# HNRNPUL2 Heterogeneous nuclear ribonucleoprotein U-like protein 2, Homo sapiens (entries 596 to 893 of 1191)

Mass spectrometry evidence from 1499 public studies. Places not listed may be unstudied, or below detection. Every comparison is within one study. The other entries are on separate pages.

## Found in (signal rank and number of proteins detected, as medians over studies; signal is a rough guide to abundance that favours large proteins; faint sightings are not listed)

- glomeruli	#740 of 3800 (2 studies, 380 to 1100)
- LX-2 cells	#1000 of 7300 (2 studies, 970 to 1100)
- H226 cells	#670 of 3100 (1 study)
- myotubes	#720 of 3700 (2 studies, 670 to 770)
- entorhinal cortex	#830 of 4800 (1 study)
- meibomian gland carcinoma cells	#730 of 3800 (1 study)
- pluripotent stem cells	#900 of 5600 (1 study)
- HFE cells	#490 of 1700 (1 study)
- thyroid gland	#760 of 4000 (3 studies, 370 to 880)
- U2OS cells	#860 of 5000 (19 studies, middle half 620 to 1200)
- testicular peritubular cells	#610 of 2600 (2 studies, 410 to 820)
- jejunal enterocytes	#960 of 6200 (1 study)
- 3D bone model	#710 of 3300 (1 study)
- iPSC-derived neural stem cells (Homo sapiens with Dengue virus)	#470 of 1500 (1 study)
- THP-1 macrophages (Homo sapiens with Vaccinia virus)	#1000 of 7200 (1 study)
- endometrial organoids	#400 of 1100 (1 study)
- fibroblastic foci	#550 of 2000 (2 studies, 540 to 550)
- iPSC-derived neural stem cells	#480 of 1500 (1 study)
- SK-N-BE(2)-C cells	#850 of 4700 (1 study)
- aortic endothelial cells	#970 of 6100 (2 studies, 560 to 1400)
- cardiac fibroblasts	#700 of 3200 (2 studies, 640 to 770)
- SK-HEP-1 cells	#750 of 3600 (1 study)
- SUIT-2 cells	#600 of 2300 (2 studies, 570 to 630)
- A431/CCKBR cells	#740 of 3500 (1 study)
- NCI-H1650 cells	#720 of 3300 (1 study)
- hippocampus	#810 of 4200 (3 studies, 740 to 1200)
- HPAC cells	#620 of 2400 (3 studies, 490 to 620)
- T24 cells	#830 of 4400 (4 studies, 160 to 1500)
- trophectoderm-like cells	#1200 of 8600 (1 study)
- melanoma tumor	#660 of 2700 (1 study)
- MCF10A cells	#850 of 4500 (10 studies, middle half 670 to 1000)
- BEAS-2B cells	#630 of 2500 (3 studies, 440 to 830)
- SNU-387 cells	#1000 of 6300 (2 studies, 850 to 1200)
- olfactory mucosa	#730 of 3300 (1 study)
- cholangiocytes	#1100 of 7500 (1 study)
- NP/inner annulus fibrosus	#400 of 990 (1 study)
- SK-N-BE(2) cells	#1000 of 6600 (2 studies, 260 to 1800)
- telencephalic organoids	#980 of 5900 (1 study)
- umbilical vein endothelial cells	#820 of 4100 (6 studies, 390 to 1100)
- T-REx-293 cells	#1100 of 7100 (2 studies, 1000 to 1100)
- prefrontal cortex	#910 of 5100 (2 studies, 690 to 1100)
- A549-ACE2 cells (Homo sapiens with Severe acute respiratory syndrome-related coronavirus)	#970 of 5700 (1 study)
- pancreatic β-like cell spheroids	#630 of 2400 (1 study)
- AGS cells	#940 of 5300 (3 studies, 640 to 1100)
- Purkinje cells	#760 of 3400 (1 study)
- RMG-1 cells	#660 of 2500 (1 study)
- HGEK-16 gingival keratinocytes (Homo sapiens with Aggregatibacter actinomycetemcomitans)	#750 of 3300 (1 study)
- MKN cells	#620 of 2200 (1 study)
- lung airway cells	#510 of 1500 (1 study)
- glioblastoma tumor	#740 of 3100 (1 study)
- induced hepatocytes	#1000 of 5900 (1 study)
- skull bone marrow	#870 of 4300 (1 study)
- oral squamous cell carcinoma tissue	#540 of 1700 (1 study)
- cardiac microtissue	#760 of 3300 (1 study)
- myoblasts	#770 of 3400 (1 study)
- UPMM3 cells	#750 of 3200 (1 study)
- bone marrow mesenchymal progenitor cells	#780 of 3500 (1 study)
- cerebral cortex	#980 of 5500 (5 studies, 780 to 2000)
- H460 cells	#920 of 4800 (2 studies, 420 to 1400)
- ECRF24 cells	#770 of 3300 (1 study)
- jejunal enteroids	#1100 of 6700 (1 study)
- HGEK-16 gingival keratinocytes	#750 of 3100 (1 study)
- chorionic villi	#370 of 770 (1 study)
- patient-derived tumoroids	#1100 of 6600 (1 study)
- limbal epithelial stem cells	#860 of 4100 (1 study)
- skeletal muscle organoids	#410 of 920 (1 study)
- HEK293T cells (Homo sapiens with Human immunodeficiency virus 2)	#390 of 820 (1 study)
- H292 cells	#560 of 1700 (1 study)
- SK-BR-3 cells	#1000 of 5600 (3 studies, 310 to 1000)
- pancreas	#820 of 3600 (6 studies, 410 to 1500)
- embryo	#480 of 1200 (1 study)
- iris	#720 of 2800 (1 study)
- SW1463 cells	#1300 of 8600 (1 study)
- HEL cells	#1000 of 5500 (1 study)
- Huh7 cells (Homo sapiens with Dengue virus)	#590 of 1800 (1 study)
- adrenal gland	#1100 of 6300 (3 studies, 960 to 1600)
- lung microvascular endothelial cells	#940 of 4600 (1 study)
- colon goblet cells	#1100 of 6800 (1 study)
- mammary gland	#430 of 950 (1 study)
- 2102Ep cells	#790 of 3200 (1 study)
- H1688 cells	#650 of 2200 (1 study)
- iPSC-derived neural stem cells (Homo sapiens with Zika virus)	#540 of 1500 (1 study)
- epithelium overlying fibroblastic foci	#710 of 2500 (1 study)
- SUP-T1 cells	#740 of 2700 (2 studies, 450 to 1000)
- ascending colon	#680 of 2300 (1 study)
- myoblasts (Homo sapiens with Zika virus)	#820 of 3300 (1 study)
- HGEK-16 gingival keratinocytes (Homo sapiens with Aggregatibacter aphrophilus)	#820 of 3300 (1 study)
- trophoblast stem cells	#1000 of 5200 (2 studies, 490 to 1600)
- SCC-25 cells	#820 of 3300 (1 study)
- differentiated neural progenitor cells	#1100 of 5900 (1 study)
- HFF-1 cells	#990 of 4700 (4 studies, 720 to 1500)
- NCH82 cells	#740 of 2600 (1 study)
- lymphoma cell lines	#1400 of 9100 (1 study)
- thoracic aorta	#1200 of 6800 (1 study)
- ovary	#870 of 3600 (2 studies, 520 to 1200)
- maternal-fetal contact region	#510 of 1200 (1 study)
- HGEK-16 gingival keratinocytes (Homo sapiens with Aggregatibacter aphrophilus with Aggregatibacter actinomycetemcomitans)	#840 of 3300 (1 study)
- pancreatic tumor stroma	#640 of 1900 (1 study)
- Expi293F cells	#850 of 3400 (1 study)
- colon cancer cells	#1200 of 6100 (1 study)
- skull	#960 of 4200 (2 studies, 700 to 1200)
- skin organoid epidermis	#1200 of 7100 (1 study)
- NT2 cells	#1200 of 6100 (2 studies, 890 to 1400)
- Caki-1 cells	#700 of 2200 (3 studies, 650 to 830)
- ACHN cells	#880 of 3400 (1 study)
- HEK293T cells (Homo sapiens with Human immunodeficiency virus 1)	#420 of 800 (1 study)
- C-33 A cells	#560 of 1400 (1 study)
- liver spheroids	#1200 of 5900 (1 study)
- lung alveoli	#620 of 1700 (1 study)
- alveolar type 2 epithelial cells	#780 of 2600 (1 study)
- 143B cells	#1000 of 4500 (1 study)
- jejunal mucosa	#1200 of 6400 (1 study)
- Caki-2 cells	#880 of 3300 (1 study)
- IMR-32 cells	#870 of 3200 (1 study)
- prostate tumor xenograft	#600 of 1500 (1 study)
- adrenal medulla	#770 of 2400 (1 study)
- CHLA-266 cells	#820 of 2700 (1 study)
- AC16 cells	#1300 of 6500 (2 studies, 750 to 1800)
- sonicate fluid	#820 of 2700 (1 study)
- interventricular septum	#1200 of 5400 (1 study)
- pancreatic ductal adenocarcinoma cells	#600 of 1400 (1 study)
- small airway	#810 of 2600 (1 study)
- kidney	#880 of 3100 (8 studies, middle half 750 to 940)
- HFF-1 cells (Homo sapiens with Monkeypox virus)	#870 of 3000 (1 study)
- NCI-H23 cells	#1200 of 5400 (2 studies, 1100 to 1200)
- HEK293A cells	#1000 of 4400 (1 study)
- kidney tubules	#1100 of 5000 (1 study)
- right atrium	#1200 of 5200 (2 studies, 1100 to 1200)
- subcutaneous adipose tissue	#890 of 3100 (4 studies, 600 to 1000)
- cytotrophoblast progenitor cells	#860 of 2900 (1 study)
- A1847 cells	#1100 of 4400 (1 study)
- ileal surface epithelium	#530 of 1100 (1 study)
- Huh7 xenograft tumor (Homo sapiens with Mus musculus)	#1100 of 4400 (1 study)
- glomerulus	#710 of 1800 (4 studies, 510 to 1100)
- meningioma	#540 of 1100 (3 studies, 260 to 980)
- SiHa cells (Homo sapiens with Human papillomavirus type 16)	#1000 of 3900 (1 study)
- gingiva	#630 of 1400 (1 study)
- Huh-7 Lunet cells	#860 of 2700 (1 study)
- adipocytes	#1000 of 3700 (2 studies, 580 to 1500)
- C3A cells	#980 of 3400 (1 study)
- high-grade glioma	#980 of 3500 (2 studies, 890 to 1100)
- olfactory bulb	#930 of 3000 (2 studies, 790 to 1100)
- intracellular in epithelial cells (Pseudomonas aeruginosa with Homo sapiens)	#1100 of 4200 (1 study)
- pancreatic stroma	#760 of 2000 (1 study)
- HMEC-1 cells	#980 of 3300 (1 study)
- dorsolateral prefrontal cortex	#910 of 2800 (1 study)
- premotor cortex	#1000 of 3700 (1 study)
- esophageal epithelium	#870 of 2500 (1 study)
- NLF cells	#1000 of 3600 (1 study)
- BJ fibroblasts	#870 of 2500 (1 study)
- blastocyst	#1300 of 5800 (1 study)
- H1944 cells	#900 of 2700 (1 study)
- amnion	#810 of 2100 (1 study)
- inner annulus fibrosus	#550 of 970 (1 study)
- decidua	#770 of 1900 (1 study)
- Huh7 cells (Homo sapiens with Zika virus)	#760 of 1800 (1 study)
- left atrium	#1300 of 5300 (1 study)
- distal colon	#720 of 1600 (1 study)
- teratoma	#1100 of 3400 (1 study)
- HFF cells infected with parasites (Toxoplasma gondii with Homo sapiens)	#1200 of 4000 (1 study)
- right atrial appendage	#1100 of 3900 (1 study)
- liver	#1200 of 4700 (20 studies, middle half 980 to 1500)
- nucleus pulposus	#530 of 830 (1 study)
- H1975 cells	#1000 of 3000 (1 study)
- C1R cells	#870 of 2200 (1 study)
- white matter	#1000 of 3100 (4 studies, 640 to 1900)
- proximal colon	#730 of 1600 (1 study)
- NT2-D1 cells	#1300 of 4800 (1 study)
- leukocytes	#550 of 880 (1 study)
- terminal ileum	#730 of 1500 (1 study)
- NBL-S cells	#1200 of 3900 (1 study)
- uterine fluid	#940 of 2400 (1 study)
- UMRC-2 cells	#940 of 2400 (1 study)
- MO3.13 cells	#850 of 1800 (4 studies, 300 to 970)
- endometrial stromal cells	#710 of 1300 (1 study)
- tumor interstitial fluid	#950 of 2200 (1 study)
- muscle-tendon tissue	#1100 of 3000 (1 study)
- left ventricle	#1400 of 5000 (5 studies, 850 to 1600)
- HCC38 cells	#620 of 960 (1 study)
- THP-1 cells (Homo sapiens with Mycobacterium marinum)	#1100 of 3100 (1 study)
- small intestine epithelium	#600 of 890 (1 study)
- thyroid	#890 of 1900 (3 studies, 650 to 950)
- dermal interstitial fluid	#730 of 1300 (1 study)
- skeletal muscle fibers	#1100 of 2800 (2 studies, 530 to 1600)
- 786-O cells	#890 of 1900 (2 studies, 780 to 1000)
- MNT-1 cells	#1600 of 5800 (2 studies, 840 to 2300)
- MDA-MB-436 cells	#830 of 1600 (1 study)
- menstrual blood-derived mesenchymal stem cells	#750 of 1300 (1 study)
- gastric tumor tissue immune cells	#840 of 1600 (1 study)
- visceral adipose tissue	#990 of 2300 (3 studies, 560 to 1000)
- soleus muscle	#1400 of 4700 (2 studies, 1400 to 1500)
- trophectoderm stem cells	#1200 of 3000 (1 study)
- Huh7 cells (Homo sapiens with Poliovirus)	#890 of 1800 (1 study)
- mature scar	#790 of 1400 (1 study)
- triple-negative breast cancer cells	#1000 of 2300 (1 study)
- placenta	#970 of 2100 (2 studies, 630 to 1300)
- hTERT-BJ-5ta fibroblasts	#1000 of 2300 (1 study)
- upper respiratory tract swabs (Homo sapiens with Severe acute respiratory syndrome coronavirus 2)	#750 of 1200 (1 study)
- infrarenal aorta	#1100 of 2300 (1 study)
- frontal cortex	#1400 of 3900 (4 studies, 1000 to 2500)
- duodenum	#760 of 1200 (1 study)
- gingival crevicular fluid (Homo sapiens with microbial community)	#1100 of 2500 (1 study)
- mammary epithelial and breast cancer cell lines	#1500 of 4300 (1 study)
- femoral artery	#1400 of 3600 (1 study)
- intestine	#1100 of 2400 (2 studies, 910 to 1300)
- heart	#1500 of 4200 (3 studies, 540 to 1900)
- temporal cortex	#1600 of 4800 (2 studies, 1500 to 1700)
- brain	#1600 of 4700 (5 studies, 240 to 1900)
- lymph node perfusate	#900 of 1500 (1 study)
- outer annulus fibrosus	#910 of 1500 (1 study)
- sputum	#1100 of 2200 (2 studies)
- motor cortex	#1300 of 3000 (1 study)
- hepatocyte spheroids	#1300 of 3200 (3 studies, 1000 to 1500)
- thrombus	#1100 of 2300 (1 study)
- NCI-H838 cells	#1300 of 3100 (1 study)
- hepatocytes	#1400 of 3500 (7 studies, 1200 to 1800)
- urine	#1100 of 2300 (1 study)
- OE19 cells	#1400 of 3200 (1 study)
- SCC61 cells	#1400 of 3300 (1 study)
- myocardium	#1900 of 6000 (1 study)
- aortic valve	#1500 of 3800 (1 study)
- surgical drain fluid	#1000 of 1700 (1 study)
- carotid atherosclerotic plaque	#1400 of 3000 (2 studies, 840 to 1900)
- primary hepatocytes	#1800 of 5400 (2 studies, 1500 to 2200)
- hepatocyte-like cells	#1400 of 3300 (1 study)
- occipital cortex	#1600 of 3800 (1 study)
- ocular surface	#1000 of 1600 (1 study)
- MDA-MB-415 cells	#1700 of 4000 (1 study)
- left atrial appendage	#1200 of 2200 (1 study)
- gastric tumor tissue	#1000 of 1500 (1 study)
- bronchoalveolar lavage fluid	#1800 of 4600 (1 study)
- heart left ventricle	#2000 of 5500 (3 studies, 790 to 2000)
- meninges	#1500 of 3100 (1 study)
- carotid artery	#1300 of 2200 (1 study)
- skeletal muscle	#1500 of 3100 (8 studies, middle half 1300 to 1600)
- stratum corneum	#1600 of 3500 (1 study)
- occipital artery	#1800 of 4200 (1 study)
- SU-DIPGXIII cells	#1400 of 2600 (1 study)
- HEK293T cells (Homo sapiens with Severe acute respiratory syndrome coronavirus 2)	#2000 of 5200 (1 study)
- ChiPS4 cells	#1700 of 3900 (1 study)
- germinal vesicle oocytes	#2200 of 6000 (1 study)
- hepatic progenitor cells	#1600 of 3400 (1 study)
- metastatic tumor	#1300 of 2100 (1 study)
- brainstem	#1800 of 4000 (1 study)
- mural thrombus	#1200 of 1700 (1 study)
- HCT-15 cells	#2200 of 5900 (2 studies, 1100 to 3300)
- ACH-3P cells	#1500 of 2600 (1 study)
- temporal artery	#1900 of 4200 (1 study)
- RD cells (Homo sapiens with Enterovirus A71)	#1500 of 2600 (1 study)
- sensorimotor cortex	#1600 of 3200 (1 study)
- PANC-1 and stellate cell co-culture	#1400 of 2200 (1 study)
- tear fluid	#1700 of 3200 (2 studies, 1200 to 2100)
- middle temporal gyrus	#1700 of 3200 (1 study)
- HCC1937 cells	#1900 of 4100 (1 study)
- left ventricle myocardium	#1600 of 2800 (1 study)
- QH cells	#1800 of 3500 (1 study)
- anus	#1600 of 2600 (1 study)
- sperm	#2500 of 6300 (2 studies, 2000 to 3100)
- parietal cortex	#2200 of 3700 (1 study)
- substantia nigra	#2600 of 5000 (2 studies, 2400 to 2800)
- H4 neuroglioma cells	#2200 of 3500 (1 study)
- BeWo b30 cells	#2500 of 4000 (1 study)
- 2-cell embryo	#3300 of 6100 (1 study)

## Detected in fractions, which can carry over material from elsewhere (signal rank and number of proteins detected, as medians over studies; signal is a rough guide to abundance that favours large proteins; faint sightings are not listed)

- RPE1 cells, chromatin	#35 of 4600 (1 study)
- Huh7 cells, nucleus	#55 of 4200 (1 study)
- HEK293F cells, nucleus	#74 of 5100 (1 study)
- pancreatic cancer cell lines, nucleus	#87 of 2800 (1 study)
- fibroblasts, nucleus	#140 of 6600 (1 study)
- fibroblasts, nucleus (Homo sapiens with Murine respirovirus)	#140 of 6600 (1 study)
- HEK293 cells, chromatin	#120 of 4500 (1 study)
- NCI-H358 tumoroids, extracellular matrix extract	#97 of 2500 (1 study)
- HEK293T cells, SEC61b-positive ER membrane vesicles	#91 of 1700 (1 study)
- engineered vascular tissue, ECM-enriched extract (guanidine)	#200 of 7800 (1 study)
- U2OS cells, chromatin	#150 of 3600 (2 studies, 130 to 160)
- kidney organoids, extracellular matrix	#150 of 3500 (1 study)
- cerebral cortex, sarkosyl-insoluble fraction	#110 of 1800 (1 study)
- lung fibroblasts, extracellular matrix	#76 of 850 (1 study)
- SU-DHL-5 cells, chromatin	#160 of 3400 (1 study)
- iPSC-derived cortical neurons, insoluble fraction	#180 of 3200 (1 study)
- foreskin fibroblasts, nucleus	#210 of 4500 (1 study)
- brain microvessels, microvessels	#130 of 1600 (1 study)
- frontal cortex, sarkosyl-insoluble fraction	#150 of 2100 (1 study)
- HAP1 cells, nucleus	#180 of 2400 (1 study)
- fetal cortex cerebroids, soluble ECM fraction	#200 of 2800 (1 study)
- U2OS cells, microtubule-enriched residue	#210 of 2800 (1 study)
- NCI-H358 cells in decellularized lung scaffold, extracellular matrix extract (Homo sapiens with Rattus norvegicus)	#220 of 3000 (1 study)
- naive pluripotent stem cells, chromatin	#310 of 5600 (1 study)
- T-47D cells, extracellular vesicles	#110 of 690 (1 study)
- angular gyrus, sarkosyl-insoluble fraction	#360 of 7500 (1 study)
- MDA-MB-231 cells, nucleus	#290 of 4600 (1 study)
- brain, sarkosyl-insoluble fraction	#210 of 2500 (1 study)
- RPE-1 cells, cell-derived extracellular matrix	#150 of 1200 (1 study)
- cerebral cortex, microvessels	#340 of 6100 (1 study)
- rhabdomyosarcoma cells, membranes	#300 of 4500 (1 study)
- DiFi cells, extracellular nanoparticles	#170 of 1300 (1 study)
- K562 cells, NP-40-soluble fraction	#350 of 5400 (1 study)
- REH cells, nucleus	#190 of 1400 (1 study)
- KBM-7 cells, chromatin	#300 of 3200 (1 study)